Title: Mus musculus YjeF N-terminal domain-containing protein 3 (Yjefn3)

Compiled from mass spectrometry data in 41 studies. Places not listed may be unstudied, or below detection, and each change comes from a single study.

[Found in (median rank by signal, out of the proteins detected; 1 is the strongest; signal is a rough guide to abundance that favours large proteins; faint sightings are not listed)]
• peripheral nerve [rank 980 of 2900 (1 study)]
• cortex [rank 2400 of 6700 (1 study)]
• sciatic nerve [rank 2500 of 6400 (5 studies, 1000 to 4100)]
• dentate gyrus [rank 2300 of 4700 (1 study)]
• prefrontal cortex [rank 2700 of 5600 (4 studies, 2400 to 3000)]
• hippocampus [rank 2900 of 5900 (14 studies, middle half 2300 to 4100)]
• cerebral cortex [rank 3400 of 6700 (6 studies, 1700 to 4800)]
• nucleus accumbens [rank 3600 of 5400 (1 study)]
• brain [rank 4000 of 6600 (11 studies, middle half 3000 to 4300)]

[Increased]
• 4 weeks vs 1 week of age — brain of C57BL/6J mice — quantified only in 4 weeks (n=9)

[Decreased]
• spared nerve injury vs sham surgery, 14 days after — sciatic nerve of 4-week-old male mice — 2-fold (n=6)